**Protein content of MLV-derived virus-like particle preparations released by human HEK293T cells**

Genome-editing virus-like particles based on murine leukemia virus Gag and the VSV-G envelope were produced by transfecting HEK293T-derived cells and collected from the culture medium, which contains fetal bovine serum. Preparations purified by different routes, such as sucrose-cushion ultracentrifugation or chromatography, were analysed together. Host-cell and medium proteins that co-purify with the particles are the main impurities such purification aims to remove.

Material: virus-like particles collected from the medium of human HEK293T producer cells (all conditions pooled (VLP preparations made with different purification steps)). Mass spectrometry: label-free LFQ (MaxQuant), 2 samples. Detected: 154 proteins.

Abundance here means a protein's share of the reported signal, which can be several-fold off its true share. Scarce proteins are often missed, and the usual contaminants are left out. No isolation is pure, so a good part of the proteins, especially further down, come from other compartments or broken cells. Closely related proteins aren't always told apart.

* CONTROL_VSV-G [230000 ppm]
* YWHAE [94000 ppm, seen in 1 of 2]
* TUBA1B [52000 ppm]
* TUBB [42000 ppm]
* EEF1A1/EEF1A1P5/EEF1A2 [40000 ppm]
* HSP90AA1 [36000 ppm]
* NPM1 [29000 ppm, seen in 1 of 2]
* GSN [24000 ppm]
* TUBA1D/TUBA3 [22000 ppm]
* ACTB/ACTG1/ACTG2/… [21000 ppm]
* CONTROL_eVLP_MLV_Gag [20000 ppm]
* HSP90AB1 [17000 ppm]
* RAN [13000 ppm]
* GAPDH [11000 ppm]
* RPSA/RPSA2 [11000 ppm]
* RPS4X [9900 ppm]
* TUBB4B [9400 ppm]
* CLTC [8700 ppm]
* RACK1 [8300 ppm]
* NCL [8100 ppm, seen in 1 of 2]
* PKM [8000 ppm]
* RPS9 [6400 ppm]
* RPS2 [6400 ppm]
* EIF4A1/EIF4A2 [6100 ppm]
* ENO1 [6000 ppm]
* RPL11 [5600 ppm]
* RPS3 [5600 ppm]
* RPS18 [5300 ppm]
* RPLP0/RPLP0P6 [5000 ppm, seen in 1 of 2]
* HSPA8/HSPA2 [4500 ppm]
* EEF2 [4400 ppm]
* MYH9 [4200 ppm]
* EEF1G [4000 ppm, seen in 1 of 2]
* PTGES3 [3900 ppm, seen in 1 of 2]
* CONTROL_Cre [3900 ppm, seen in 1 of 2]
* HNRNPU [3700 ppm, seen in 1 of 2]
* RBBP7/RBBP4 [3700 ppm, seen in 1 of 2]
* CKB [2800 ppm, seen in 1 of 2]
* CCT4 [2600 ppm, seen in 1 of 2]
* VIM [2500 ppm, seen in 1 of 2]
* RPLP1 [2500 ppm, seen in 1 of 2]
* NCAM1 [2300 ppm, seen in 1 of 2]
* RPL23 [2300 ppm, seen in 1 of 2]
* CCT3 [2300 ppm, seen in 1 of 2]
* CCT8 [2300 ppm, seen in 1 of 2]
* CCT7 [2200 ppm, seen in 1 of 2]
* FN1 [2100 ppm, seen in 1 of 2]
* HNRNPC [2100 ppm, seen in 1 of 2]
* GSTA2 [2100 ppm, seen in 1 of 2]
* CCT2 [2100 ppm, seen in 1 of 2]
* TCP1 [2000 ppm, seen in 1 of 2]
* NAP1L1 [1900 ppm, seen in 1 of 2]
* PHGDH [1900 ppm, seen in 1 of 2]
* RPS11 [1900 ppm, seen in 1 of 2]
* FMOD [1900 ppm, seen in 1 of 2]
* RPS5 [1800 ppm, seen in 1 of 2]
* EEF1D [1800 ppm, seen in 1 of 2]
* CALM [1800 ppm, seen in 1 of 2]
* PSMA6 [1700 ppm, seen in 1 of 2]
* RPS16 [1600 ppm, seen in 1 of 2]
* RPLP2 [1600 ppm, seen in 1 of 2]
* CCT5 [1600 ppm, seen in 1 of 2]
* EEF1B2 [1600 ppm, seen in 1 of 2]
* XRCC5 [1600 ppm, seen in 1 of 2]
* RPL5 [1600 ppm, seen in 1 of 2]
* PPIA [1500 ppm, seen in 1 of 2]
* ETF1 [1500 ppm, seen in 1 of 2]
* DDX39B [1500 ppm, seen in 1 of 2]
* PSMA2 [1500 ppm, seen in 1 of 2]
* G3BP1 [1500 ppm, seen in 1 of 2]
* HSP90B1 [1500 ppm, seen in 1 of 2]
* THBS4 [1500 ppm, seen in 1 of 2]
* KPNA2 [1500 ppm, seen in 1 of 2]
* DHX9 [1500 ppm, seen in 1 of 2]
* RPL22 [1400 ppm, seen in 1 of 2]
* RPS12 [1400 ppm, seen in 1 of 2]
* KPNB1 [1400 ppm, seen in 1 of 2]
* NASP [1400 ppm, seen in 1 of 2]
* CCT6A [1400 ppm, seen in 1 of 2]
* RPS25 [1400 ppm, seen in 1 of 2]
* RPL10A [1400 ppm, seen in 1 of 2]
* CPB2/CPB1/CPA1 [1400 ppm, seen in 1 of 2]
* PSMA5 [1300 ppm, seen in 1 of 2]
* MYL6 [1300 ppm, seen in 1 of 2]
* EIF4A3 [1300 ppm, seen in 1 of 2]
* VCP [1300 ppm, seen in 1 of 2]
* PSMB2 [1300 ppm, seen in 1 of 2]
* PSMA7/PSMA8 [1200 ppm, seen in 1 of 2]
* YWHAZ [1200 ppm, seen in 1 of 2]
* RPL9 [1200 ppm, seen in 1 of 2]
* RUVBL1 [1200 ppm, seen in 1 of 2]
* RPS3A [1100 ppm, seen in 1 of 2]
* HNRNPM [1100 ppm, seen in 1 of 2]
* CLTA [1100 ppm, seen in 1 of 2]
* PSMA4 [1100 ppm, seen in 1 of 2]
* HNRNPK [1000 ppm, seen in 1 of 2]
* RPL28 [1000 ppm, seen in 1 of 2]
* PSMB6 [1000 ppm, seen in 1 of 2]
* SAFB/SAFB2 [1000 ppm, seen in 1 of 2]
* F10 [1000 ppm, seen in 1 of 2]
* UBA1 [1000 ppm, seen in 1 of 2]
* ACTN4/ACTN1/ACTN2/… [970 ppm, seen in 1 of 2]
* LDHA [940 ppm, seen in 1 of 2]
* RUVBL2 [930 ppm, seen in 1 of 2]
* EIF3B [930 ppm, seen in 1 of 2]
* PCBP2 [900 ppm, seen in 1 of 2]
* TPM4 [900 ppm, seen in 1 of 2]
* MTHFD1 [890 ppm, seen in 1 of 2]
* TUBB1 [890 ppm, seen in 1 of 2]
* FASN [890 ppm, seen in 1 of 2]
* AMY2A/AMY2B/AMY1A/… [870 ppm, seen in 1 of 2]
* EIF3A [860 ppm, seen in 1 of 2]
* APRT [860 ppm, seen in 1 of 2]
* SF3B3 [860 ppm, seen in 1 of 2]
* PSMB5 [850 ppm, seen in 1 of 2]
* RPL18 [840 ppm, seen in 1 of 2]
* HSPA6/HSPA7 [840 ppm, seen in 1 of 2]
* MATR3 [840 ppm, seen in 1 of 2]
* EIF3C/EIF3CL [830 ppm, seen in 1 of 2]
* DDX5/DDX17 [820 ppm, seen in 1 of 2]
* COPA [820 ppm, seen in 1 of 2]
* RPL7 [810 ppm, seen in 1 of 2]
* PSMD1 [810 ppm, seen in 1 of 2]
* ACTR1A/ACTR1B [800 ppm, seen in 1 of 2]
* YWHAQ [780 ppm, seen in 1 of 2]
* EIF5 [750 ppm, seen in 1 of 2]
* OGN [750 ppm, seen in 1 of 2]
* CLEC11A [750 ppm, seen in 1 of 2]
* GLRX3 [740 ppm, seen in 1 of 2]
* PCNA [740 ppm, seen in 1 of 2]
* TNPO1 [730 ppm, seen in 1 of 2]
* TUBA4A [700 ppm, seen in 1 of 2]
* TPI1 [680 ppm, seen in 1 of 2]
* IARS1 [660 ppm, seen in 1 of 2]
* RPL14 [660 ppm, seen in 1 of 2]
* RPL12 [650 ppm, seen in 1 of 2]
* PPP2R1A/PPP2R1B [650 ppm, seen in 1 of 2]
* TLN1 [650 ppm, seen in 1 of 2]
* HNRNPF [610 ppm, seen in 1 of 2]
* RPL13A [610 ppm, seen in 1 of 2]
* ALDH9A1 [600 ppm, seen in 1 of 2]
* SNRPD2 [590 ppm, seen in 1 of 2]
* ACLY [590 ppm, seen in 1 of 2]
* RANGAP1 [590 ppm, seen in 1 of 2]
* XRCC6 [580 ppm, seen in 1 of 2]
* ATIC [560 ppm, seen in 1 of 2]
* PRMT1 [540 ppm, seen in 1 of 2]
* PSMD11 [510 ppm, seen in 1 of 2]
* EIF3L [490 ppm, seen in 1 of 2]
* PDIA6 [490 ppm, seen in 1 of 2]
* SNRNP200 [470 ppm, seen in 1 of 2]
* CDK1 [420 ppm, seen in 1 of 2]
* CTPS1 [420 ppm, seen in 1 of 2]
* DDX21 [370 ppm, seen in 1 of 2]

The VSV-G envelope glycoprotein leads the list, while Gag ranks well below several host proteins. Abundant producer-cell proteins such as 14-3-3 epsilon, tubulins, HSP90 and nucleophosmin are prominent, indicating substantial host-protein carryover in these preparations.